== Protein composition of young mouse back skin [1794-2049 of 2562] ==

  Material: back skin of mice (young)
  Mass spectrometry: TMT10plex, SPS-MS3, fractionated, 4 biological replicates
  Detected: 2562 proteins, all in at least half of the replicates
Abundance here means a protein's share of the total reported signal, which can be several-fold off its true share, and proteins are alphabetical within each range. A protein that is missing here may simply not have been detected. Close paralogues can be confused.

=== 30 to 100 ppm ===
Actin-binding LIM protein 1 (Ablim1); Short/branched chain specific acyl-CoA dehydrogenase, mitochondrial (Acadsb); Arf-GAP with coiled-coil, ANK repeat and PH domain-containing protein 2 (Acap2); Protein argonaute-2 (Ago2/Ago3); Adenylate kinase 4, mitochondrial (Ak4); Annexin A9 (Anxa9); Apoptosis inhibitor 5 (Api5); E3 ubiquitin-protein ligase ARIH1 (Arih1); Arylsulfatase B (Arsb); Set1/Ash2 histone methyltransferase complex subunit ASH2 (Ash2l); Endoplasmic reticulum transmembrane helix translocase (Atp13a1); V-type proton ATPase 116 kDa subunit a 1 (Atp6v0a1); Tyrosine-protein kinase BAZ1B (Baz1b); Pre-mRNA-splicing factor SPF27 (Bcas2); Calcium/calmodulin-dependent protein kinase type II subunit gamma (Camk2g); PAT complex subunit CCDC47 (Ccdc47); Complement factor I (Cfi); Cofilin-2 (Cfl2); Macrophage colony-stimulating factor 1 receptor (Csf1r); Casein kinase II subunit alpha (Csnk2a1); Casein kinase II subunit beta (Csnk2b); Melanoma inhibitory activity protein 2 (Ctage5); Protein CutA (Cuta); H/ACA ribonucleoprotein complex subunit DKC1 (Dkc1); Delta(3,5)-Delta(2,4)-dienoyl-CoA isomerase, mitochondrial (Ech1); Eukaryotic translation initiation factor 3 subunit K (Eif3k).
Endoplasmic reticulum metallopeptidase 1 (Ermp1); Protein FAM98A (Fam98a); Phenylalanine--tRNA ligase alpha subunit (Farsa); Fascin (Fscn1); Far upstream element (FUSE) binding protein 3 (Fubp3); Glutamine amidotransferase-like class 1 domain-containing protein 1 (Gatd1); GMP synthase [glutamine-hydrolyzing] (Gmps); Golgin subfamily A member 2 (Golga2); Golgi integral membrane protein 4 (Golim4); Glutathione S-transferase theta-1 (Gstt1); General transcription factor II-I (Gtf2i); Guanylate kinase (Guk1); Adenosine 5'-monophosphoramidase HINT2 (Hint2); 3 beta-hydroxysteroid dehydrogenase/Delta 5-->4-isomerase type 6 (Hsd3b6/Hsd3b3/Hsd3b2); Heat shock 70 kDa protein 12A (Hspa12a); Heat shock 70 kDa protein 12B (Hspa12b); Isopentenyl-diphosphate Delta-isomerase 1 (Idi1); Immunoglobulin heavy variable V1-18 (Ighv1-18); Intersectin-1 (Itsn1); KN motif and ankyrin repeat domain-containing protein 2 (Kank2); Alpha-ketoglutarate dehydrogenase component 4 (Kgd4); Kinesin-like protein KIF21A (Kif21a); Keratin, type II cytoskeletal 6B (Krt6b); Kynurenine--oxoglutarate transaminase 1 (Kyat1); Ragulator complex protein LAMTOR1 (Lamtor1); Ragulator complex protein LAMTOR5 (Lamtor5).
Protein lin-7 homolog C (Lin7c); Leucyl-cystinyl aminopeptidase (Lnpep); Lanosterol synthase (Lss); Cation-dependent mannose-6-phosphate receptor (M6pr); Beta-mannosidase (Manba); Microtubule-associated protein RP/EB family member 2 (Mapre2); Methyl-CpG-binding protein 2 (Mecp2); Matrix metalloproteinase-14 (Mmp14); Mevalonate kinase (Mvk); SH2/SH3 adapter protein Nck1 (Nck1/Nck2); NADH dehydrogenase [ubiquinone] 1 alpha subcomplex subunit 11 (Ndufa11); NADH dehydrogenase [ubiquinone] 1 beta subcomplex subunit 7 (Ndufb7); Neurofilament heavy polypeptide (Nefh); Neurofilament light polypeptide (Nefl); Na(+)/H(+) exchange regulatory cofactor NHE-RF1 (Nherf1); NPC intracellular cholesterol transporter 1 (Npc1); RNA cytosine C(5)-methyltransferase NSUN2 (Nsun2); Cleavage and polyadenylation specificity factor subunit 5 (Nudt21); UDP-N-acetylglucosamine--peptide N-acetylglucosaminyltransferase 110 kDa subunit (Ogt); Bifunctional phosphoribosylaminoimidazole carboxylase/phosphoribosylaminoimidazole succinocarboxamide synthetase (Paics); Poly [ADP-ribose] polymerase 1 (Parp1); Protein polybromo-1 (Pbrm1); Poly(rC)-binding protein 2 (Pcbp2); Prefoldin subunit 2 (Pfdn2); 1-phosphatidylinositol 4,5-bisphosphate phosphodiesterase beta-3 (Plcb3); Serum paraoxonase/arylesterase 1 (Pon1).
26S proteasome non-ATPase regulatory subunit 14 (Psmd14); Tyrosine-protein phosphatase non-receptor type 13 (Ptpn13); Ras-related protein Rap-2b (Rap2b); RNA-binding protein 14 (Rbm14); Retinol-binding protein 1 (Rbp1); Replication protein A 70 kDa DNA-binding subunit (Rpa1); RUN and FYVE domain-containing protein 1 (Rufy1); Retinoid-inducible serine carboxypeptidase (Scpep1); Splicing factor 3B subunit 6 (Sf3b6); SH3 and PX domain-containing protein 2B (Sh3pxd2b); Amino acid transporter heavy chain SLC3A2 (Slc3a2); C-Jun-amino-terminal kinase-interacting protein 4 (Spag9); Soluble scavenger receptor cysteine-rich domain-containing protein SSC5D (Ssc5d); Signal transducing adapter molecule 1 (Stam); Supervillin (Svil); Antigen peptide transporter 2 (Tap2); Tax1-binding protein 3 (Tax1bp3); TRPM8 channel-associated factor 2 (Tcaf2); Torsin-1A-interacting protein 1 (Tor1aip1); Tumor susceptibility gene 101 protein (Tsg101); Ubiquitin recognition factor in ER-associated degradation protein 1 (Ufd1); 5-hydroxyisourate hydrolase (Urah); Uroporphyrinogen decarboxylase (Urod); Vacuolar protein sorting-associated protein 26C (Vps26c).

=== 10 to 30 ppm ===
ATP-binding cassette sub-family A member 9 (Abca9); Adenylosuccinate synthetase isozyme 2 (Adss2); Glycogen debranching enzyme (Agl); Aldehyde dehydrogenase, cytosolic 1 (Aldh1a7); Ankyrin-1 (Ank1); AP-3 complex subunit beta-1 (Ap3b1); AP-3 complex subunit mu-1 (Ap3m1); MICOS complex subunit Mic27 (Apool); Rho GTPase-activating protein 17 (Arhgap17); Rho guanine nucleotide exchange factor 1 (Arhgef1); Sodium/potassium-transporting ATPase subunit beta-1 (Atp1b1); V-type proton ATPase subunit D (Atp6v1d).
Beta-2-microglobulin (B2m); BPTF-associated chromatin complex component 1 (Bacc1); Myc box-dependent-interacting protein 1 (Bin1); 3'(2'),5'-bisphosphate nucleotidase 1 (Bpnt1); Mitotic checkpoint protein BUB3 (Bub3); Carbonic anhydrase 13 (Ca13); Calpain-5 (Capn5); Calcium-regulated heat stable protein 1 (Carhsp1); Cysteine--tRNA ligase, cytoplasmic (Cars1); Coiled-coil and C2 domain-containing protein 1B (Cc2d1b); Complement factor H-related 2 (Cfhr2); Chitotriosidase-1 (Chit1).
Neural cell adhesion molecule L1-like protein (Chl1); Charged multivesicular body protein 4b (Chmp4b); Cytosolic iron-sulfur assembly component 2B (Ciao2b); COMM domain-containing protein 3 (Commd3); COMM domain-containing protein 6 (Commd6); COP9 signalosome complex subunit 6 (Cops6); Cleavage and polyadenylation specificity factor subunit 6 (Cpsf6); Peroxisomal carnitine O-octanoyltransferase (Crot); Ketimine reductase mu-crystallin (Crym); Beta-catenin-like protein 1 (Ctnnbl1); Serine/threonine-protein kinase DCLK1 (Dclk1); Probable ATP-dependent RNA helicase DDX6 (Ddx6).
Dihydrofolate reductase (Dhfr); Dehydrogenase/reductase SDR family member 7B (Dhrs7b); Protein diaphanous homolog 2 (Diaph2); Dedicator of cytokinesis protein 7 (Dock7); Dihydropyrimidine dehydrogenase [NADP(+)] (Dpyd); Desmoglein-2 (Dsg2); Extracellular matrix protein 1 (Ecm1); Proteasome adapter and scaffold protein ECM29 (Ecpas); Eukaryotic translation initiation factor 3 subunit J-A (Eif3j1/Eif3j2); Echinoderm microtubule-associated protein-like 1 (Eml1); Uridylate-specific endoribonuclease (Endou); Erlin-1 (Erlin1).
Exocyst complex component 4 (Exoc4); Protein FAM114A2 (Fam114a2); Protein FAM162A (Fam162a); Flavin-containing monooxygenase 1 (Fmo1); Ferric-chelate reductase 1 (FRRS1); GDP-L-fucose synthase (Gfus); Guanine nucleotide-binding protein G(o) subunit alpha (Gnao1); Golgi SNAP receptor complex member 2 (Gosr2); Alanine aminotransferase 1 (Gpt); Eukaryotic peptide chain release factor GTP-binding subunit ERF3A (Gspt1/Gspt2); Glutathione synthetase (Gss); Glutathione S-transferase Mu 5 (Gstm5).
Hexokinase-2 (Hk2); Isoleucine--tRNA ligase, cytoplasmic (Iars1); Immunoglobulin heavy constant alpha (Igha); Immunoglobulin heavy variable V1-7 (Ighv1-7); Ig heavy chain V region 1-72 (Ighv1-72/Ighv1-62-3); Ig kappa chain V-III region PC 2880/PC 1229 (Igkv3-2); Integrin alpha-1 (Itga1); Integrin alpha-2 (Itga2); Integrin alpha-5 (Itga5); Integrin beta-5 (Itgb5); Plasma kallikrein (Klkb1); Keratinocyte proline-rich protein (Kprp).
Phospholysine phosphohistidine inorganic pyrophosphate phosphatase (Lhpp); Protein LSM14 homolog A (Lsm14a); U6 snRNA-associated Sm-like protein LSm2 (Lsm2); U6 snRNA-associated Sm-like protein LSm4 (Lsm4); Cell surface glycoprotein MUC18 (Mcam); Calcium uniporter protein, mitochondrial (Mcu); Methylthioribose-1-phosphate isomerase (Mri1); Multivesicular body subunit 12A (Mvb12a); Nuclear autoantigenic sperm protein (Nasp); Neural cell adhesion molecule 1 (Ncam1); F-box only protein 50 (Nccrp1); Nicastrin (Ncstn).
NADH dehydrogenase [ubiquinone] 1 beta subcomplex subunit 9 (Ndufb9); Cysteine desulfurase (Nfs1); Deaminated glutathione amidase (Nit1); NmrA-like family domain-containing protein 1 (Nmral1); Probable aminopeptidase NPEPL1 (Npepl1); Nuclear protein localization protein 4 homolog (Nploc4); Sterol-4-alpha-carboxylate 3-dehydrogenase, decarboxylating (Nsdhl); Nuclear pore complex protein Nup155 (Nup155); Nucleoporin Nup37 (Nup37); Oxysterol-binding protein-related protein 1 (Osbpl1a); Oxidation resistance protein 1 (Oxr1); Prolyl 3-hydroxylase 1 (P3h1).
Polyadenylate-binding protein (Pabpc4); Sister chromatid cohesion protein PDS5 homolog A (Pds5a); Peroxisomal membrane protein PEX14 (Pex14); Peroxisomal biogenesis factor 3 (Pex3); Phosphoribosylformylglycinamidine synthase (Pfas); Phosphoacetylglucosamine mutase (Pgm3); Phosphatidylinositol-binding clathrin assembly protein (Picalm); Phosphatidylinositol transfer protein beta isoform (Pitpnb); Plexin-B2 (Plxnb2); DNA-directed RNA polymerases I, II, and III subunit RPABC1 (Polr2e); cAMP-dependent protein kinase catalytic subunit alpha (Prkaca/Prkacb); cAMP-dependent protein kinase type II-beta regulatory subunit (Prkar2b).
Pre-mRNA-processing factor 6 (Prpf6); 26S proteasome non-ATPase regulatory subunit 2 (Psmd2); Receptor-type tyrosine-protein phosphatase C (Ptprc); Ras-related protein Rab-23 (Rab23); Ras-related protein Rab-9A (Rab9a); RNA-binding protein 3 (Rbm3); Retinol-binding protein 4 (Rbp4); Ribonuclease T2-B (Rnaset2b/Rnaset2a); RNA 3'-terminal phosphate cyclase (RtcA); Small COPII coat GTPase SAR1B (Sar1b); Protein SEC13 homolog (Sec13); Protein sel-1 homolog 1 (Sel1l).
Serine (or cysteine) peptidase inhibitor, clade B, member 6e (Serpinb6e); SH3 domain-containing protein 19 (Sh3d19); SWI/SNF complex subunit SMARCC2 (Smarcc2); Smoothelin (Smtn); Small nuclear ribonucleoprotein E (Snrpe); SNW domain-containing protein 1 (Snw1); Sterol O-acyltransferase 1 (Soat1); Son of sevenless homolog 2 (Sos2/Sos1); Serine/arginine-rich splicing factor 9 (Srsf9); Stabilin-1 (Stab1); Cohesin subunit SA-1 (Stag1/Stag2); Signal transducing adapter molecule 2 (Stam2).
Signal transducer and activator of transcription 5B (Stat5b/Stat5a); Serine/threonine-protein kinase 4 (Stk4/Stk3); Dolichyl-diphosphooligosaccharide--protein glycosyltransferase subunit STT3B (Stt3b); FACT complex subunit SPT16 (Supt16h); Transcription elongation regulator 1 (Tcerg1); Tight junction protein 2 (Tjp2/Tjp3); Talin-2 (Tln2); Transmembrane 9 superfamily member 3 (Tm9sf3); Transmembrane protein 263 (Tmem263); Thioredoxin-related transmembrane protein 2 (Tmx2); Tenascin (Tnc); Mitochondrial import receptor subunit TOM34 (Tomm34).
Tripeptidyl-peptidase 2 (Tpp2); Twinfilin-2 (Twf2); Ubiquitin-associated protein 2-like (Ubap2l); Ubiquitin carboxyl-terminal hydrolase isozyme L1 (Uchl1); Vesicle-associated membrane protein 8 (Vamp8); Vacuolar protein sorting-associated protein 33A (Vps33a); von Willebrand factor A domain-containing protein 8 (Vwa8); Tryptophan--tRNA ligase, cytoplasmic (Wars1); WD repeat-containing protein 91 (Wdr91); X-ray repair cross-complementing protein 5 (Xrcc5).